Title: EZH2 inhibition versus vehicle in human SU-DHL-6 diffuse large B cell lymphoma cells (rows 1–163 of 326)

EZH2, the catalytic subunit of Polycomb repressive complex 2, silences genes by trimethylating histone H3 at lysine 27 and is needed to maintain germinal center B cell identity. SU-DHL-6, a germinal center B cell-like diffuse large B cell lymphoma line, was treated with an EZH2 inhibitor or DMSO vehicle and analysed by label-free proteomics. Inhibiting EZH2 is expected to derepress Polycomb target genes.

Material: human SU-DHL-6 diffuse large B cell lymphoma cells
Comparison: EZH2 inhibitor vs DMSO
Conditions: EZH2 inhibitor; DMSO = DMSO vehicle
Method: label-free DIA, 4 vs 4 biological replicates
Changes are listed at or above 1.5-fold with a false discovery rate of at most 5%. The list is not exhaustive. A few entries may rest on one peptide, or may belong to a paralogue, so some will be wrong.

Of 7912 proteins compared, 269 were higher and 57 lower in “EZH2 inhibitor” than in “DMSO”.

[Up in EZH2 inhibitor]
symbol	accession	name	fold change	replicates agreeing	q
PDGFRB	P09619	Platelet-derived growth factor receptor beta	19x	4/4	0.03
LPGAT1	Q92604	Acyl-CoA:lysophosphatidylglycerol acyltransferase 1	6.3x	4/4	0.02
GBP2	P32456	Guanylate-binding protein 2	5x	4/4	0.0002
AKR1C3/AKR1C1	P42330	Aldo-keto reductase family 1 member C3	4.9x	4/4	0.001
CLMN	Q96JQ2	Calmin	4.8x	4/4	0.01
LHFPL2	Q6ZUX7	LHFPL tetraspan subfamily member 2 protein	3.9x	4/4	0.0006
GBP5	Q96PP8	Guanylate-binding protein 5	3.7x	4/4	0.003
KLHL14	Q9P2G3	Kelch-like protein 14	3.7x	4/4	0.005
CA2	P00918	Carbonic anhydrase 2	3.6x	4/4	0.02
UGT3A2	Q3SY77	UDP-glucuronosyltransferase 3A2	3.3x	4/4	0.0001
NECTIN2	Q92692	Nectin-2	3.2x	4/4	0.0004
COL2A1	P02458	Collagen alpha-1(II) chain	3.2x	4/4	3e-06
SVIP	Q8NHG7	Small VCP/p97-interacting protein	3.2x	4/4	0.001
MS4A1	P11836	B-lymphocyte antigen CD20	3.2x	4/4	4e-05
CD200R1	Q8TD46	Cell surface glycoprotein CD200 receptor 1	3x	4/4	0.0009
ZDHHC12	Q96GR4	Palmitoyltransferase ZDHHC12	3x	4/4	0.02
ITGA6	P23229	Integrin alpha-6	3x	4/4	3e-06
ENPP2	Q13822	Autotaxin	2.9x	4/4	8e-05
CLEC14A	Q86T13	C-type lectin domain family 14 member A	2.8x	4/4	9e-05
LGR5	O75473	Leucine-rich repeat-containing G-protein coupled receptor 5	2.8x	4/4	3e-05
LRP11	Q86VZ4	Low-density lipoprotein receptor-related protein 11	2.8x	4/4	0.04
DHRS2	Q13268	Dehydrogenase/reductase SDR family member 2, mitochondrial	2.6x	4/4	4e-05
CHST11	Q9NPF2	Carbohydrate sulfotransferase 11	2.6x	4/4	2e-05
CYP4V2	Q6ZWL3	Cytochrome P450 4V2	2.5x	3/3	0.01
APCDD1	Q8J025	Protein APCDD1	2.4x	4/4	0.003
CEACAM1	P13688	Cell adhesion molecule CEACAM1	2.4x	4/4	0.0005
SH3BP5L	Q7L8J4	SH3 domain-binding protein 5-like	2.4x	4/4	0.006
GBP7	Q8N8V2	Guanylate-binding protein 7	2.4x	4/4	0.003
AK1	P00568	Adenylate kinase isoenzyme 1	2.3x	4/4	0.0003
ABHD3	Q8WU67	Phospholipase ABHD3	2.3x	4/4	0.003
FGFRL1	Q8N441	Fibroblast growth factor receptor-like 1	2.3x	4/4	0.002
CD109	Q6YHK3	CD109 antigen	2.3x	3/3	0.02
COL6A1	P12109	Collagen alpha-1(VI) chain	2.2x	4/4	0.001
CD83	Q01151	CD83 antigen	2.2x	4/4	0.0003
ITFG1	Q8TB96	T-cell immunomodulatory protein	2.2x	4/4	0.0009
CERK	Q8TCT0	Ceramide kinase	2.2x	4/4	0.005
HVCN1	Q96D96	Voltage-gated hydrogen channel 1	2.2x	4/4	3e-06
PTPN2	P17706	Tyrosine-protein phosphatase non-receptor type 2	2.1x	4/4	0.0003
APOE	P02649	Apolipoprotein E	2.1x	4/4	6e-06
CADM4	Q8NFZ8	Cell adhesion molecule 4	2.1x	4/4	0.002
ALDH1B1	P30837	Aldehyde dehydrogenase X, mitochondrial	2.1x	4/4	0.04
GBP4	Q96PP9	Guanylate-binding protein 4	2.1x	4/4	6e-06
PCDH9	Q9HC56	Protocadherin-9	2.1x	4/4	0.003
NEO1	Q92859	Neogenin	2.1x	4/4	5e-05
STAT5A	P42229	Signal transducer and activator of transcription 5A	2.1x	4/4	0.03
ESAM	Q96AP7	Endothelial cell-selective adhesion molecule	2.1x	4/4	0.0009
UBE2Q2	Q8WVN8	Ubiquitin-conjugating enzyme E2 Q2	2.1x	4/4	0.02
CDON	Q4KMG0	Cell adhesion molecule-related/down-regulated by oncogenes	2.1x	4/4	0.003
RPN1	P04843	Dolichyl-diphosphooligosaccharide--protein glycosyltransferase subunit 1	2.1x	4/4	0.0005
BCL2	P10415	Apoptosis regulator Bcl-2	2.1x	4/4	0.0003
CGRRF1	Q99675	Cell growth regulator with RING finger domain protein 1	2.1x	4/4	0.02
ARHGEF40	Q8TER5	Rho guanine nucleotide exchange factor 40	2.1x	4/4	0.0007
MDK	P21741	Midkine	2.1x	4/4	0.001
SLC67A1	Q96BI1	Solute carrier family 67 member A1	2.1x	4/4	0.007
XYLT2	Q9H1B5	Xylosyltransferase 2	2.1x	4/4	0.03
CHST2	Q9Y4C5	Carbohydrate sulfotransferase 2	2x	4/4	5e-05
CHST7	Q9NS84	Carbohydrate sulfotransferase 7	2x	4/4	0.03
ST6GALNAC4	Q9H4F1	Alpha-N-acetyl-neuraminyl-2,3-beta-galactosyl-1,3-N-acetyl-galactosaminide alpha-2,6-sialyltransferase	2x	4/4	0.03
CD99L2	Q8TCZ2	CD99 antigen-like protein 2	2x	4/4	0.004
PLXND1	Q9Y4D7	Plexin-D1	2x	4/4	0.01
C12orf57	Q99622	Protein C10	2x	4/4	0.03
KIAA1549	Q9HCM3	UPF0606 protein KIAA1549	2x	4/4	0.01
BMPR2	Q13873	Bone morphogenetic protein receptor type-2	2x	4/4	0.0006
KCNJ2	P63252	Inward rectifier potassium channel 2	2x	4/4	0.02
CHN1	P15882	N-chimaerin	2x	4/4	0.004
LDLRAD3	Q86YD5	Low-density lipoprotein receptor class A domain-containing protein 3	2x	4/4	0.002
RAI14	Q9P0K7	Ankycorbin	2x	4/4	0.0003
H1-0	P07305	Histone H1.0	2x	4/4	0.0006
RGN	Q15493	Regucalcin	2x	4/4	0.0004
ABHD14A	Q9BUJ0	Protein ABHD14A	2x	4/4	0.0005
APLP2	Q06481	Amyloid beta precursor like protein 2	2x	4/4	2e-05
HLA-DOA	P06340	HLA class II histocompatibility antigen, DO alpha chain	2x	4/4	0.02
TNFSF9	P41273	Tumor necrosis factor ligand superfamily member 9	1.9x	4/4	0.0001
SQLE	Q14534	Squalene monooxygenase	1.9x	4/4	0.0005
CEMIP2	Q9UHN6	Cell surface hyaluronidase CEMIP2	1.9x	4/4	9e-05
LTBP4	Q8N2S1	Latent-transforming growth factor beta-binding protein 4	1.9x	4/4	0.02
ABHD5	Q8WTS1	1-acylglycerol-3-phosphate O-acyltransferase ABHD5	1.9x	4/4	0.002
STS	P08842	Steryl-sulfatase	1.9x	4/4	0.01
EFNB2	P52799	Ephrin-B2	1.9x	4/4	0.003
HBEGF	Q99075	Proheparin-binding EGF-like growth factor	1.9x	4/4	0.002
SLC25A42	Q86VD7	Mitochondrial coenzyme A transporter SLC25A42	1.9x	4/4	0.02
SORL1	Q92673	Sortilin-related receptor	1.9x	4/4	6e-06
FGF13	Q92913	Fibroblast growth factor 13	1.9x	3/3	0.05
F10	P00742	Coagulation factor X	1.9x	4/4	0.01
RABAC1	Q9UI14	Prenylated Rab acceptor protein 1	1.9x	4/4	0.0002
TMEM38A	Q9H6F2	Trimeric intracellular cation channel type A	1.9x	4/4	0.01
SPRY2	O43597	Protein sprouty homolog 2	1.9x	4/4	6e-05
RTN2	O75298	Reticulon-2	1.9x	4/4	0.0008
MGAT5	Q09328	Alpha-1,6-mannosylglycoprotein 6-beta-N-acetylglucosaminyltransferase A	1.8x	4/4	0.0003
B4GALT5	O43286	Beta-1,4-galactosyltransferase 5	1.8x	4/4	0.0006
ASS1	P00966	Argininosuccinate synthase	1.8x	4/4	0.02
LRIG2	O94898	Leucine-rich repeats and immunoglobulin-like domains protein 2	1.8x	4/4	0.001
CPD	O75976	Carboxypeptidase D	1.8x	4/4	0.0001
CD74	P04233	HLA class II histocompatibility antigen gamma chain	1.8x	4/4	6e-05
ZNF358	Q9NW07	Zinc finger protein 358	1.8x	4/4	0.02
SERPINF1	P36955	Pigment epithelium-derived factor	1.8x	4/4	0.003
CKAP4	Q07065	Cytoskeleton-associated protein 4	1.8x	4/4	6e-06
JOSD1	Q15040	Josephin-1	1.8x	3/3	0.03
SMIM13	P0DJ93	Small integral membrane protein 13	1.8x	4/4	0.03
PCDHGB1/PCDHB2/PCDHB7/…	Q9Y5G3	Protocadherin gamma-B1	1.8x	4/4	0.0009
NDRG4	Q9ULP0	Protein NDRG4	1.8x	4/4	0.002
AKIP1	Q9NQ31	A-kinase-interacting protein 1	1.8x	4/4	0.05
LAPTM4A	Q15012	Lysosomal-associated transmembrane protein 4A	1.8x	4/4	0.02
DUSP15	Q9H1R2	Dual specificity protein phosphatase 15	1.8x	4/4	0.002
TMEM248	Q9NWD8	Transmembrane protein 248	1.8x	4/4	0.0008
COPZ2	Q9P299	Coatomer subunit zeta-2	1.8x	4/4	0.02

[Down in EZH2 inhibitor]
gene	accession	description	fold change	replicates agreeing	q
SRSF4	Q08170	Serine/arginine-rich splicing factor 4	11x	4/4	0.0006
ANKH	Q9HCJ1	Mineralization regulator ANKH	6x	4/4	0.03
MYO19	Q96H55	Unconventional myosin-XIX	5.3x	4/4	0.03
GNB4	Q9HAV0	Guanine nucleotide-binding protein subunit beta-4	4.6x	4/4	0.01
TLR3	O15455	Toll-like receptor 3	4.3x	4/4	0.03
MPHOSPH9	Q99550	M-phase phosphoprotein 9	4.2x	4/4	0.02
NOLC1	Q14978	Nucleolar and coiled-body phosphoprotein 1	3.7x	4/4	0.003
CENPE	Q02224	Centromere-associated protein E	3.6x	4/4	0.0009
FBXO38	Q6PIJ6	F-box only protein 38	3.3x	4/4	0.04
HNRNPR/SYNCRIP	O43390	Heterogeneous nuclear ribonucleoprotein R	3.3x	4/4	0.01
CARS1	P49589	Cysteine--tRNA ligase, cytoplasmic	3.2x	4/4	0.004
BCLAF1	Q9NYF8	Bcl-2-associated transcription factor 1	3.1x	4/4	0.01
GTF2H4	Q92759	General transcription factor IIH subunit 4	2.5x	4/4	0.02
EXO1	Q9UQ84	Exonuclease 1	2.4x	4/4	0.03
MCPH1	Q8NEM0	Microcephalin	2.1x	2/2	0.009
ABCG1	P45844	ATP-binding cassette sub-family G member 1	2.1x	4/4	0.0005
SOD1	P00441	Superoxide dismutase [Cu-Zn]	2x	4/4	0.04
PRPF39	Q86UA1	Pre-mRNA-processing factor 39	2x	4/4	0.02
SIRT7	Q9NRC8	NAD-dependent protein deacetylase sirtuin-7	1.9x	2/2	0.02
NTHL1	P78549	Endonuclease III-like protein 1	1.9x	4/4	0.0008
DCAF12	Q5T6F0	DDB1- and CUL4-associated factor 12	1.9x	4/4	0.03
JPT1	Q9UK76	Jupiter microtubule associated homolog 1	1.8x	4/4	0.02
SMIM26	A0A096LP01	Small integral membrane protein 26	1.8x	4/4	0.001
DCAF11	Q8TEB1	DDB1- and CUL4-associated factor 11	1.8x	4/4	0.02
DPH1	Q9BZG8	2-(3-amino-3-carboxypropyl)histidine synthase subunit 1	1.8x	4/4	0.006
HMGA1	P17096	High mobility group protein HMG-I/HMG-Y	1.8x	4/4	0.04
MTR	Q99707	Methionine synthase	1.8x	4/4	0.02
FBXO22	Q8NEZ5	F-box only protein 22	1.8x	4/4	2e-05
GRAP/GRAPL	Q13588	GRB2-related adapter protein	1.7x	4/4	0.0003
ETNK1	Q9HBU6	Ethanolamine kinase 1	1.7x	4/4	0.01
SNRK	Q9NRH2	SNF-related serine/threonine-protein kinase	1.7x	4/4	0.01
BAHCC1	Q9P281	BAH and coiled-coil domain-containing protein 1	1.7x	4/4	0.0001
CCDC28B	Q9BUN5	Coiled-coil domain-containing protein 28B	1.7x	4/4	0.007
KCTD17	Q8N5Z5	BTB/POZ domain-containing protein KCTD17	1.7x	4/4	0.009
FASTKD2	Q9NYY8	FAST kinase domain-containing protein 2, mitochondrial	1.7x	4/4	0.003
CROT	Q9UKG9	Peroxisomal carnitine O-octanoyltransferase	1.6x	4/4	0.0003
PRPF40B	Q6NWY9	Pre-mRNA-processing factor 40 homolog B	1.6x	2/2	0.04
NPRL2	Q8WTW4	GATOR1 complex protein NPRL2	1.6x	3/3	0.04
PLA2G15	Q8NCC3	Lysosomal phospholipase A and acyltransferase	1.6x	4/4	0.03
SDHC	Q99643	Succinate dehydrogenase cytochrome b560 subunit, mitochondrial	1.6x	4/4	0.03
INTS13	Q9NVM9	Integrator complex subunit 13	1.6x	4/4	0.04
TXN2	Q99757	Thioredoxin, mitochondrial	1.6x	4/4	0.03
POLE	Q07864	DNA polymerase epsilon catalytic subunit A	1.6x	4/4	2e-05
MED8	Q96G25	Mediator of RNA polymerase II transcription subunit 8	1.6x	4/4	0.01
KPNA7	A9QM74	Importin subunit alpha-8	1.6x	4/4	0.02
NOP16	Q9Y3C1	Nucleolar protein 16	1.6x	4/4	0.001
PRELID1	Q9Y255	PRELI domain-containing protein 1, mitochondrial	1.6x	4/4	0.002
SDHA	P31040	Succinate dehydrogenase [ubiquinone] flavoprotein subunit, mitochondrial	1.6x	4/4	2e-05
NARF	Q9UHQ1	Nuclear prelamin A recognition factor	1.6x	4/4	0.005
NIBAN3	Q86XR2	Protein Niban 3	1.6x	4/4	5e-05
CENPF	P49454	Centromere protein F	1.6x	4/4	0.001
CD9	P21926	CD9 antigen	1.5x	4/4	0.0002
AURKAIP1	Q9NWT8	Small ribosomal subunit protein mS38	1.5x	4/4	0.04
CCDC32	Q9BV29	Coiled-coil domain-containing protein 32	1.5x	4/4	0.02
ARHGEF18	Q6ZSZ5	Rho guanine nucleotide exchange factor 18	1.5x	4/4	5e-05
LYAR	Q9NX58	Cell growth-regulating nucleolar protein	1.5x	4/4	0.002
GAS7	O60861	Growth arrest-specific protein 7	1.5x	4/4	0.0001

Rising proteins include many that are normally silent in B cells, such as PDGFRB, COL2A1 and LGR5, as well as CD20 (MS4A1) and the interferon-inducible GBP2, GBP5 and GBP7. Falling proteins include cell-cycle and DNA replication proteins such as CENPE, EXO1, POLE and MPHOSPH9, and the nucleolar protein NOLC1. The largest folds, such as PDGFRB up and SRSF4 down, probably involve levels near the detection limit on one side and are less precise.